Title: Protein composition of mouse heart after acute myocardial infarction (1 to 223 of 2677)

Mice underwent acute myocardial infarction, and their hearts were homogenized in urea and analyzed by label-free proteomics. The study asked whether activating the brain's reward system changes recovery. Some animals therefore received chemogenetic activation of dopaminergic neurons in the ventral tegmental area, and the rest served as controls. Both groups are combined here.

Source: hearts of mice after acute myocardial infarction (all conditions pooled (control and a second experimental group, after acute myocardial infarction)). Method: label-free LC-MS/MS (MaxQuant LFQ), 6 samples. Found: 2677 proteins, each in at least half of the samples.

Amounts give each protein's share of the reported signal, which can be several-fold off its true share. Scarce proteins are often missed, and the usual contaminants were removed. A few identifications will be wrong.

1. Myosin-6 (Myh6)  12%
2. Titin (Ttn)  4.3%
3. Albumin (Alb)  2.6%
4. Actin, alpha cardiac muscle 1 (Actc1)  2.6%
5. ATP synthase F(1) complex catalytic subunit beta, mitochondrial (Atp5f1b)  2.5%
6. ATP synthase F(1) complex subunit alpha, mitochondrial (Atp5f1a)  2.2%
7. Hemoglobin subunit beta-1 (Hbb-b1)  2.2%
8. Fibrinogen beta chain (Fgb)  1.7%
9. Hemoglobin subunit alpha (Hba)  1.6%
10. ADP/ATP translocase 1 (Slc25a4)  1.5%
11. Myosin light chain 3 (Myl3)  1.5%
12. Fibrinogen alpha chain (Fga)  1.5%
13. Tropomyosin alpha-1 chain (Tpm1)  1.4%
14. Fibrinogen gamma chain (Fgg)  1.4%
15. Aconitate hydratase, mitochondrial (Aco2)  1.3%
16. Myosin regulatory light chain 2, ventricular/cardiac muscle isoform (Myl2)  1.3%
17. Sarcoplasmic/endoplasmic reticulum calcium ATPase 2 (Atp2a2)  1.1%
18. Trifunctional enzyme subunit alpha, mitochondrial (Hadha)  1.1%
19. Alpha-actinin-2 (Actn2)  0.88%
20. Malate dehydrogenase, mitochondrial (Mdh2)  0.87%
21. Myosin-binding protein C, cardiac-type (Mybpc3)  0.86%
22. Isocitrate dehydrogenase [NADP], mitochondrial (Idh2)  0.85%
23. Fibronectin (Fn1)  0.84%
24. Plasminogen (Plg)  0.67%
25. Creatine kinase S-type, mitochondrial (Ckmt2)  0.63%
26. Electron transfer flavoprotein subunit alpha, mitochondrial (Etfa)  0.61%
27. Long-chain specific acyl-CoA dehydrogenase, mitochondrial (Acadl)  0.61%
28. Trifunctional enzyme subunit beta, mitochondrial (Hadhb)  0.59%
29. Cytochrome b-c1 complex subunit 1, mitochondrial (Uqcrc1)  0.59%
30. Aspartate aminotransferase, mitochondrial (Got2)  0.58%
31. 2-oxoglutarate dehydrogenase complex component E1 (Ogdh)  0.57%
32. 3-ketoacyl-CoA thiolase, mitochondrial (Acaa2)  0.57%
33. Glyceraldehyde-3-phosphate dehydrogenase (Gapdh)  0.51%
34. Desmin (Des)  0.51%
35. Cytochrome c oxidase subunit 5A, mitochondrial (Cox5a)  0.49%
36. NAD(P) transhydrogenase, mitochondrial (Nnt)  0.49%
37. Succinate dehydrogenase [ubiquinone] flavoprotein subunit, mitochondrial (Sdha)  0.49%
38. Citrate synthase, mitochondrial (Cs)  0.47%
39. Myoglobin (Mb)  0.45%
40. Cytochrome b-c1 complex subunit 2, mitochondrial (Uqcrc2)  0.42%
41. Serotransferrin (Tf)  0.41%
42. ATP synthase peripheral stalk subunit d, mitochondrial (Atp5pd)  0.39%
43. Troponin T, cardiac muscle (Tnnt2)  0.38%
44. Myomesin 2 (Myom2)  0.37%
45. Alpha-crystallin B chain (Cryab)  0.37%
46. Fumarate hydratase, mitochondrial (Fh)  0.37%
47. Troponin I, cardiac muscle (Tnni3)  0.37%
48. Very long-chain specific acyl-CoA dehydrogenase, mitochondrial (Acadvl)  0.36%
49. Medium-chain specific acyl-CoA dehydrogenase, mitochondrial (Acadm)  0.36%
50. NADH-ubiquinone oxidoreductase 75 kDa subunit, mitochondrial (Ndufs1)  0.36%
51. Clusterin (Clu)  0.34%
52. ATP synthase peripheral stalk subunit OSCP, mitochondrial (Atp5po)  0.33%
53. Cytochrome c oxidase subunit 4 isoform 1, mitochondrial (Cox4i1)  0.33%
54. ATP synthase peripheral stalk subunit b, mitochondrial (Atp5pb)  0.32%
55. Fructose-bisphosphate aldolase A (Aldoa)  0.32%
56. Histone H2B type 1-C/E/G (H2bc4/H2bc18/H2bc9/…)  0.32%
57. Vimentin (Vim)  0.31%
58. Isocitrate dehydrogenase [NAD] subunit alpha, mitochondrial (Idh3a)  0.31%
59. ATP synthase F(1) complex subunit gamma, mitochondrial (Atp5f1c)  0.31%
60. Electron transfer flavoprotein subunit beta (Etfb)  0.3%
61. 60 kDa heat shock protein, mitochondrial (Hspd1)  0.29%
62. Sarcalumenin (Srl)  0.28%
63. Non-selective voltage-gated ion channel VDAC1 (Vdac1)  0.28%
64. Cytochrome c oxidase subunit 2 (Mtco2)  0.28%
65. Electron transfer flavoprotein-ubiquinone oxidoreductase, mitochondrial (Etfdh)  0.27%
66. Pyruvate dehydrogenase E1 component subunit alpha, somatic form, mitochondrial (Pdha1)  0.27%
67. Hydroxyacyl-coenzyme A dehydrogenase, mitochondrial (Hadh)  0.27%
68. Complement C3 (C3)  0.26%
69. Vitronectin (Vtn)  0.26%
70. Acetyl-CoA acetyltransferase, mitochondrial (Acat1)  0.26%
71. Cytochrome b-c1 complex subunit Rieske, mitochondrial (Uqcrfs1)  0.25%
72. Creatine kinase M-type (Ckm)  0.25%
73. NADH dehydrogenase [ubiquinone] flavoprotein 1, mitochondrial (Ndufv1)  0.25%
74. Dihydrolipoyl dehydrogenase, mitochondrial (Dld)  0.24%
75. NADH dehydrogenase [ubiquinone] 1 alpha subcomplex subunit 10, mitochondrial (Ndufa10)  0.23%
76. Myomesin-1 (Myom1)  0.23%
77. Gelsolin (Gsn)  0.23%
78. MICOS complex subunit Mic60 (Immt)  0.22%
79. Cytochrome c oxidase subunit 6C (Cox6c)  0.22%
80. Actin, cytoplasmic 2 (Actg1)  0.22%
81. Pregnancy zone protein (Pzp)  0.22%
82. Pyruvate dehydrogenase E1 component subunit beta, mitochondrial (Pdhb)  0.21%
83. Cytochrome c oxidase subunit 5B, mitochondrial (Cox5b)  0.21%
84. Long-chain-fatty-acid--CoA ligase 1 (Acsl1)  0.21%
85. Filamin-C (Flnc)  0.21%
86. Histone H3.2 (H3c2)  0.21%
87. Solute carrier family 25 member 3 (Slc25a3)  0.2%
88. Cytochrome c, somatic (Cycs)  0.2%
89. Apolipoprotein A-I (Apoa1)  0.2%
90. Histone H4 (H4c1)  0.19%
91. Cytochrome c1, heme protein, mitochondrial (Cyc1)  0.19%
92. Protein NipSnap homolog 2 (Nipsnap2)  0.19%
93. Stress-70 protein, mitochondrial (Hspa9)  0.19%
94. Cytochrome b-c1 complex subunit 7 (Uqcrb)  0.18%
95. Pyruvate kinase PKM (Pkm)  0.18%
96. Calsequestrin-2 (Casq2)  0.18%
97. Succinate--CoA ligase [ADP-forming] subunit beta, mitochondrial (Sucla2)  0.17%
98. Cysteine and glycine-rich protein 3 (Csrp3)  0.17%
99. Inter alpha-trypsin inhibitor, heavy chain 4 (Itih4)  0.17%
100. Heat shock cognate 71 kDa protein (Hspa8)  0.17%
101. Cytochrome c oxidase subunit 6B1 (Cox6b1)  0.17%
102. Plectin (Plec)  0.17%
103. Elongation factor Tu, mitochondrial (Tufm)  0.16%
104. NADH dehydrogenase [ubiquinone] 1 alpha subcomplex subunit 9, mitochondrial (Ndufa9)  0.16%
105. NADH dehydrogenase [ubiquinone] 1 alpha subcomplex subunit 8 (Ndufa8)  0.16%
106. Sodium/potassium-transporting ATPase subunit alpha-1 (Atp1a1)  0.16%
107. Carnitine O-palmitoyltransferase 1, muscle isoform (Cpt1b)  0.16%
108. Tubulin beta-4B chain (Tubb4b/Tubb4a)  0.16%
109. Cytochrome c oxidase subunit NDUFA4 (Ndufa4)  0.16%
110. Alpha-1-antitrypsin 1-1 (Serpina1a)  0.16%
111. Dihydrolipoyllysine-residue acetyltransferase component of pyruvate dehydrogenase complex, mitochondrial (Dlat)  0.16%
112. N-alpha-acetyltransferase 50 (Naa50)  0.16%, found in 4 of 6
113. Elongation factor 1-alpha 1 (Eef1a1)  0.15%
114. Succinyl-CoA:3-ketoacid coenzyme A transferase 1, mitochondrial (Oxct1)  0.15%
115. NADH dehydrogenase [ubiquinone] iron-sulfur protein 2, mitochondrial (Ndufs2)  0.15%
116. Cytochrome b-c1 complex subunit 6, mitochondrial (Uqcrh)  0.15%
117. ATP synthase peripheral stalk subunit F6, mitochondrial (Atp5pf)  0.15%
118. Basement membrane-specific heparan sulfate proteoglycan core protein (Hspg2)  0.15%
119. Histone H2A type 2-C (H2ac20/Hist2h2aa1)  0.15%
120. Succinate--CoA ligase [ADP/GDP-forming] subunit alpha, mitochondrial (Suclg1)  0.14%
121. Succinate dehydrogenase [ubiquinone] iron-sulfur subunit, mitochondrial (Sdhb)  0.14%
122. Endoplasmic reticulum chaperone BiP (Hspa5)  0.14%
123. Myosin-9 (Myh9)  0.14%
124. Glutamine amidotransferase-like class 1 domain-containing protein 3, mitochondrial (Gatd3)  0.14%
125. Non-selective voltage-gated ion channel VDAC2 (Vdac2)  0.14%
126. 2,4-dienoyl-CoA reductase [(3E)-enoyl-CoA-producing], mitochondrial (Decr1)  0.13%
127. Protein S100-A9 (S100a9)  0.13%
128. Beta-2-glycoprotein 1 (Apoh)  0.13%
129. Carnitine O-palmitoyltransferase 2, mitochondrial (Cpt2)  0.13%
130. ADP/ATP translocase 2 (Slc25a5)  0.13%
131. Superoxide dismutase [Mn], mitochondrial (Sod2)  0.13%
132. Isocitrate dehydrogenase (Idh3b)  0.13%
133. Short-chain specific acyl-CoA dehydrogenase, mitochondrial (Acads)  0.13%
134. Spectrin alpha chain, non-erythrocytic 1 (Sptan1)  0.13%
135. Enoyl-CoA delta isomerase 1, mitochondrial (Eci1)  0.13%
136. Tubulin alpha-1A chain (Tuba1a)  0.12%
137. Enoyl-CoA hydratase, mitochondrial (Echs1)  0.12%
138. Collagen, type VI, alpha 3 (Col6a3)  0.12%
139. Ryanodine receptor 2 (Ryr2)  0.12%
140. Delta(3,5)-Delta(2,4)-dienoyl-CoA isomerase, mitochondrial (Ech1)  0.12%
141. LIM domain-binding protein 3 (Ldb3)  0.12%
142. Laminin subunit alpha-2 (Lama2)  0.12%
143. Hemopexin (Hpx)  0.12%
144. NADH dehydrogenase [ubiquinone] 1 beta subcomplex subunit 9 (Ndufb9)  0.11%
145. Apolipoprotein E (Apoe)  0.11%
146. Isocitrate dehydrogenase [NAD] subunit gamma 1, mitochondrial (Idh3g)  0.11%
147. Heat shock protein HSP 90-beta (Hsp90ab1)  0.11%
148. Fatty acid-binding protein, heart (Fabp3)  0.11%
149. Myosin-4 (Myh4)  0.11%
150. NADH dehydrogenase [ubiquinone] iron-sulfur protein 3, mitochondrial (Ndufs3)  0.11%
151. Cytochrome c oxidase subunit 6A2, mitochondrial (Cox6a2)  0.11%
152. Obscurin (Obscn)  0.1%
153. Electrogenic aspartate/glutamate antiporter SLC25A12, mitochondrial (Slc25a12)  0.1%
154. Cytochrome b-c1 complex subunit 8 (Uqcrq)  0.1%
155. ATP synthase F(0) complex subunit e, mitochondrial (Atp5me)  0.1%
156. Heat shock protein beta-1 (Hspb1)  0.1%
157. Glycogen phosphorylase, muscle form (Pygm)  0.1%
158. Annexin A2 (Anxa2)  0.1%
159. Elongation factor 1-alpha 2 (Eef1a2)  0.1%
160. Annexin A6 (Anxa6)  0.097%
161. Mitochondrial 2-oxoglutarate/malate carrier protein (Slc25a11)  0.096%
162. Isovaleryl-CoA dehydrogenase, mitochondrial (Ivd)  0.095%
163. Alpha-enolase (Eno1)  0.093%
164. Vinculin (Vcl)  0.093%
165. Murinoglobulin-1 (Mug1)  0.092%
166. ATP synthase F(0) complex subunit g, mitochondrial (Atp5mg)  0.092%
167. Four and a half LIM domains protein 2 (Fhl2)  0.092%
168. Malate dehydrogenase, cytoplasmic (Mdh1)  0.092%
169. Dihydrolipoyllysine-residue succinyltransferase component of 2-oxoglutarate dehydrogenase complex, mitochondrial (Dlst)  0.092%
170. PDZ domain-containing protein (Ahnak)  0.09%
171. Complement factor H (Cfh)  0.089%
172. Non-selective voltage-gated ion channel VDAC3 (Vdac3)  0.088%
173. Complement C4-B (C4b)  0.087%
174. Laminin subunit gamma-1 (Lamc1)  0.086%
175. Troponin C, slow skeletal and cardiac muscles (Tnnc1)  0.086%
176. Spectrin beta chain, non-erythrocytic 1 (Sptbn1)  0.086%
177. Myosin-3 (Myh3)  0.086%
178. Fatty acid-binding protein, adipocyte (Fabp4)  0.086%
179. NADH dehydrogenase [ubiquinone] iron-sulfur protein 6, mitochondrial (Ndufs6)  0.085%
180. Aldehyde dehydrogenase, mitochondrial (Aldh2)  0.085%
181. Myozenin-2 (Myoz2)  0.083%
182. Cytochrome c oxidase subunit 7A1, mitochondrial (Cox7a1)  0.083%
183. NADH dehydrogenase [ubiquinone] 1 alpha subcomplex subunit 12 (Ndufa12)  0.083%
184. Vitamin D-binding protein (Gc)  0.082%
185. NADH dehydrogenase [ubiquinone] 1 beta subcomplex subunit 10 (Ndufb10)  0.081%
186. ATP synthase F(1) complex subunit delta, mitochondrial (Atp5f1d)  0.08%
187. Elongation factor 2 (Eef2)  0.08%
188. Methylmalonate-semialdehyde/malonate-semialdehyde dehydrogenase [acylating], mitochondrial (Aldh6a1)  0.08%
189. Acetyl-coenzyme A synthetase 2-like, mitochondrial (Acss1)  0.08%
190. Fibrillin-1 (Fbn1)  0.079%
191. Cytochrome c oxidase subunit 7C, mitochondrial (Cox7c)  0.078%
192. Moesin (Msn)  0.078%
193. ATP-dependent 6-phosphofructokinase, muscle type (Pfkm)  0.077%
194. Desmoplakin (Dsp)  0.077%
195. NADH dehydrogenase [ubiquinone] iron-sulfur protein 5 (Ndufs5)  0.077%
196. Myosin-7 (Myh7)  0.076%
197. Prohibitin-2 (Phb2)  0.075%
198. Nidogen-1 (Nid1)  0.074%
199. Prothrombin (F2)  0.074%
200. Histone H1.3 (H1-3)  0.074%
201. NADH dehydrogenase [ubiquinone] 1 alpha subcomplex subunit 6 (Ndufa6)  0.074%
202. Alpha-2-HS-glycoprotein (Ahsg)  0.073%
203. Talin-1 (Tln1)  0.073%
204. Filamin-A (Flna)  0.073%
205. Peroxiredoxin-5, mitochondrial (Prdx5)  0.071%
206. PDZ and LIM domain protein 5 (Pdlim5)  0.07%
207. NADH dehydrogenase [ubiquinone] 1 alpha subcomplex subunit 2 (Ndufa2)  0.07%
208. Triosephosphate isomerase (Tpi1)  0.07%
209. Acyl-CoA dehydrogenase family member 11 (Acad11)  0.07%
210. Prohibitin 1 (Phb1)  0.069%
211. Acyl carrier protein, mitochondrial (Ndufab1)  0.068%
212. Phosphoglycerate kinase 1 (Pgk1)  0.068%
213. NADH dehydrogenase [ubiquinone] 1 beta subcomplex subunit 4 (Ndufb4)  0.067%
214. Serum amyloid A-2 protein (Saa2)  0.066%
215. ATP synthase F(1) complex subunit epsilon, mitochondrial (Atp5f1e)  0.066%
216. Adenylate kinase isoenzyme 1 (Ak1)  0.066%
217. Platelet glycoprotein 4 (Cd36)  0.066%
218. NADH dehydrogenase [ubiquinone] flavoprotein 2, mitochondrial (Ndufv2)  0.065%
219. Acyl-coenzyme A thioesterase 2, mitochondrial (Acot2)  0.064%
220. NADH dehydrogenase [ubiquinone] iron-sulfur protein 8, mitochondrial (Ndufs8)  0.062%
221. Thioredoxin-dependent peroxide reductase, mitochondrial (Prdx3)  0.062%
222. Glycogen phosphorylase, brain form (Pygb)  0.062%
223. Histidine-rich calcium-binding protein (Hrc)  0.061%

Cardiac sarcomere proteins lead the list: alpha-myosin heavy chain, titin, cardiac actin, ventricular myosin light chains and cardiac troponins. They are joined by many mitochondrial enzymes of oxidative phosphorylation, the citric acid cycle and fatty-acid oxidation, which fits the heart's reliance on aerobic fat metabolism. Albumin, hemoglobin, the three fibrinogen chains and plasminogen also rank high, reflecting blood and clot in the injured tissue rather than cardiomyocyte content.